## Pms1, PMS1 homolog 1, mismatch repair system component, Rattus norvegicus

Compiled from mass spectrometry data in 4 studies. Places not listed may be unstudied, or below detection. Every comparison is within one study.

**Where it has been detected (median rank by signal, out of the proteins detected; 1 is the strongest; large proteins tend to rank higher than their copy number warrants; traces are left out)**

- R28 cells — no. 1100 of 4200 (1 study)
- bone marrow mesenchymal stromal cells — no. 1800 of 7300 (1 study)
- heart primordium — no. 2600 of 7200 (1 study)
- primitive heart tube — no. 3200 of 7100 (1 study)
- INS-1E cells — no. 6900 of 10000 (1 study)